Title: 2,3-Butanediol

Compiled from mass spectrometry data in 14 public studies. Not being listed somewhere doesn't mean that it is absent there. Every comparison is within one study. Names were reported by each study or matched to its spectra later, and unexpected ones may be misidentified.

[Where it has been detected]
- blood serum (Bos indicus)	1 study
- feces (Felis catus)	1 study
- MDA-MB-468 cells (Homo sapiens)	1 study
- blood plasma (Homo sapiens)	1 study
- blood serum (Homo sapiens)	1 study
- saliva (Homo sapiens)	1 study
- urine (Homo sapiens)	1 study
- feces (Homo sapiens)	1 study
- blood serum (Mus musculus)	1 study
- blood serum (Mus musculus with Pseudomonas aeruginosa)	1 study
- fruit (Phoenix dactylifera)	1 study
- esophageal epithelium (Rattus norvegicus)	1 study
- cultured cells (Saccharomyces cerevisiae)	1 study
- feces (microbial community with Canis lupus familiaris)	1 study

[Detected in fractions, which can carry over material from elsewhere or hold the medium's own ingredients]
- cultured cells, culture medium (Escherichia coli)	1 study